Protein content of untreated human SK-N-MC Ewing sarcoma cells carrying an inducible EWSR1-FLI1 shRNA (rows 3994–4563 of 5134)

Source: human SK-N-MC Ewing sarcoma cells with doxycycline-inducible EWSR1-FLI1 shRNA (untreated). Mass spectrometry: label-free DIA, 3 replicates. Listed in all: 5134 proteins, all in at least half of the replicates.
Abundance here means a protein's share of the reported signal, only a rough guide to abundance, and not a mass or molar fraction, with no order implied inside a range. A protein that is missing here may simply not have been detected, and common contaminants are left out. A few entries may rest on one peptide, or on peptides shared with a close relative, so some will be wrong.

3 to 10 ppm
- ABCB10
- ABCC1
- ABCC4
- ACADS
- ACOT11
- ACP2
- ACSS2
- ACTL6B
- ADA
- ADAP2
- AGO1
- AGTRAP
- AK4
- AKT1
- AKT2
- ALAD
- ALKAL2
- AMER2
- ANAPC5
- ANKRD28
- AP4B1
- APIP
- APOL2
- ARF3
- ARFIP2
- ARHGAP31
- ARHGEF18
- ATE1
- ATG14
- ATP11A
- ATP2B3
- ATP5F1D
- ATP5IF1
- ATP5MJ
- ATP5PF
- ATPAF1
- AVL9
- B3GALT6
- B3GAT3
- B3GLCT
- BAIAP2
- BCAM
- BCL11B
- BCL2
- BCR
- BPGM
- BRCC3
- BRPF1
- BTK
- C18orf21
- C2CD2
- C3orf33
- C5orf22
- C5orf24
- CADPS2
- CAMK2G
- CAV2
- CBX4
- CCDC137
- CCDC90B
- CCNA2
- CCNT1
- CD47
- CD69
- CDC42EP4
- CDC45
- CDCA8
- CDKN2A
- CENPH
- CEP41
- CETN2
- CHD1L
- CHEK2
- CHMP7
- CILP
- CLP1
- CMAS
- CNOT4
- COG3
- COMMD10
- COMMD4
- COQ8B
- CORO1A
- COX7A2L
- COX7B
- CPNE4
- CRAT
- CREB1
- CREBBP
- CREBRF
- CRIP1
- CRLF3
- CSPG4
- CSTB
- CTDSPL2
- CYFIP2
- CYP4F22
- DCBLD2
- DCLK1
- DCTN5
- DDAH1
- DDT
- DDX31
- DDX51
- DDX55
- DEGS1
- DENND2A
- DHODH
- DHX57
- DIP2A
- DIP2B
- DMAP1
- DNAJC17
- DNAJC21
- DNMT3A
- DOLPP1
- DPAGT1
- DUSP3
- DYNLT3
- EHMT1
- EIF1AX
- EIF2AK4
- EIF4E2
- ELAVL2
- EPHA4
- ERCC1
- ERCC5
- ERMP1
- ETHE1
- EZH1
- FAM234A
- FAM76A
- FBLN1
- FBXO7
- FBXW11
- FBXW2
- FCSK
- FHL5
- FIBP
- FKBP7
- FNBP4
- FOXK2
- FRMPD3
- FTH1
- FYCO1
- G6PC3
- GALNS
- GATD1
- GBP1
- GLB1L2
- GMPR
- GOLGA5
- GOLGA7
- GOLPH3L
- GOSR1
- GPALPP1
- GPAT3
- GPN1
- GPN3
- GPR107
- GPRIN1
- GRB10
- GRK5
- GSDMD
- GUF1
- GUK1
- H1-2
- HAX1
- HDAC3
- HEATR6
- HEBP2
- HECW2
- HERC2
- HIF1AN
- HIP1
- HMGCR
- HMGXB3
- HOOK1
- HOOK2
- HS1BP3
- HS6ST2
- HSD17B2
- HSP90AA5P
- IBA57
- ICMT
- IFIT2
- IFITM3
- IFT27
- IL16
- IL1RL1
- IMP3
- IMPA2
- IMPACT
- INAFM2
- INTS4
- IRF3
- ISG15
- ISOC1
- ITPK1
- IVNS1ABP
- KATNAL1
- KBTBD11
- KCMF1
- KDELR1
- KDM3A
- KDM4A
- KDM4B
- KIF13A
- KLB
- KLHL22
- KRT8
- KYAT1
- L2HGDH
- LAMTOR3
- LAMTOR4
- LENG8
- LIMD1
- LIMS1
- LMAN2L
- LPCAT2
- LPCAT3
- LRRC57
- LRRC8A
- LRRC8D
- LSM1
- LSM3
- LSM6
- LSM8
- LYSMD2
- LYZ
- MAIP1
- MALSU1
- MALT1
- MANBA
- MAP3K4
- MAPK6
- MAPK7
- MAPRE3
- MARS2
- MBD2
- MCM3AP
- MCRS1
- MEAK7
- MED15
- MED24
- MED4
- MEIS1
- METTL14
- MEX3A
- MFAP4
- MGA
- MIOS
- MKLN1
- MLLT1
- MLST8
- MLYCD
- MOB3A
- MORC2
- MPG
- MRFAP1
- MRPL32
- MRPL35
- MRPL51
- MRPL54
- MRPL57
- MRPS12
- MRPS21
- MRPS24
- MRTFB
- MSI1
- MSI2
- MSMO1
- MT-ATP8
- MT-ND3
- MT-ND4
- MT-ND6
- MTA3
- MTERF3
- MTFP1
- MTM1
- MTMR2
- MTRES1
- MTSS2
- MVB12A
- MYH6
- MYL12A
- MYL6B
- MYO9A
- NABP2
- NACC1
- NCBP2
- NDUFB1
- NDUFB7
- NDUFS4
- NDUFS5
- NEU1
- NFATC2IP
- NFU1
- NFXL1
- NHSL3
- NKAP
- NKX2-1
- NME2P1
- NME3
- NME4
- NMNAT1
- NOMO1
- NOP9
- NRAS
- NRF1
- NSMCE4A
- NSUN4
- NUCB2
- NUDT19
- NUDT8
- NUMB
- NUMBL
- OARD1
- ODF2
- OPA3
- OS9
- OSBPL10
- OVCA2
- OXSM
- PALS1
- PAM16
- PANX1
- PARD3B
- PATL1
- PAXX
- PCDHA13
- PCK1
- PCOLCE2
- PCYOX1L
- PDCD2
- PDP1
- PEAK1
- PEX11B
- PEX6
- PFDN1
- PFDN6
- PHOSPHO1
- PHYKPL
- PI4KB
- PIP4K2A
- PIP4P1
- PIP4P2
- PJA2
- PLGRKT
- PLIN1
- PLXDC2
- PLXNA2
- PMS1
- PMS2
- PNISR
- PNKP
- POFUT2
- POGLUT2
- POLR1E
- POLR2F
- POLR3E
- POLRMT
- POP4
- POU3F2
- PPOX
- PPP1R11
- PPP1R18
- PPP2CB
- PPP6R2
- PRAMEF12
- PRCC
- PRKAB1
- PRKACG
- PRKCD
- PRMT7
- PRNP
- PRPF39
- PRPF40B
- PRUNE2
- PSD4
- PTER
- PTRHD1
- PTS
- PUDP
- PUM2
- PVR
- PXMP2
- PYGM
- R3HDM1
- RAB12
- RAB3A
- RABL3
- RANBP6
- RAP2C
- RASAL2
- RB1
- RBM20
- RBM33
- RBMS1
- RBMXL1
- RBPJ
- RDH13
- REEP4
- RETREG3
- REXO4
- RGS3
- RIN1
- RIOX1
- RMND5A
- RNF113A
- RNF114
- RNF138
- RNF14
- ROR2
- RPF1
- RPS6KA1
- RPUSD2
- RRP15
- RRP8
- RSBN1
- RSRC1
- RWDD4
- RXRA
- RXRB
- S100A10
- SAAL1
- SAMD1
- SAMD11
- SAMD4B
- SAMHD1
- SAP30
- SCAF1
- SCAI
- SDE2
- SEPTIN3
- SERAC1
- SFRP2
- SFSWAP
- SFXN4
- SHTN1
- SLAIN2
- SLC19A1
- SLC25A21
- SLC25A33
- SLC2A1
- SLC2A13
- SLC30A9
- SLC35F6
- SLC43A2
- SLC4A1
- SLC67A1
- SLU7
- SMAP2
- SMIM20
- SMN1
- SMYD3
- SNAP23
- SNAPIN
- SNCA
- SNRPG
- SP1
- SPAST
- SPC24
- SPNS1
- SPRYD4
- SPTY2D1
- SQSTM1
- SRA1
- SRC
- SRFBP1
- SSC5D
- STAG1
- STEAP1
- STEEP1
- STK38
- STX10
- SUDS3
- SUPT4H1
- SV2B
- SYF2
- SYNE3
- SYNGR1
- SYNJ1
- TACC2
- TAF7
- TANC1
- TAOK2
- TBC1D10A
- TBC1D22A
- TCEA3
- TCEAL4
- TDRD3
- TEKT5
- TFDP1
- THOC7
- TIMP1
- TIPIN
- TMA7
- TMED1
- TMEM128
- TMEM179B
- TMEM214
- TMT1B
- TMUB1
- TNFAIP8
- TNS3
- TOM1L1
- TOP3A
- TOPAZ1
- TOR1B
- TP53I3
- TPX2
- TRABD
- TRAF2
- TRAPPC5
- TRIM16
- TRIM23
- TRIM27
- TRIM71
- TRMT11
- TRMT5
- TRMT61A
- TSEN34
- TSPAN13
- TSPAN5
- TTF2
- TTI1
- TTI2
- TUSC3
- UBAC1
- UBE2C
- UBE2D2
- UBE2Q1
- UCK2
- UNC119B
- UQCC1
- UQCR11
- URB2
- URGCP
- USP22
- USP28
- USP3
- UTP15
- UXT
- VCPIP1
- VEZT
- VPS37B
- VPS39
- VTI1A
- WAC
- WASHC2A
- WASHC3
- WDFY1
- WDR47
- WDR75
- WDR91
- WFS1
- YARS2
- YIPF3
- YIPF4
- YIPF5
- ZCCHC17
- ZDHHC18
- ZEB2
- ZMAT2
- ZMYND11
- ZNF197
- ZNF581
- ZNF593
- ZNRD2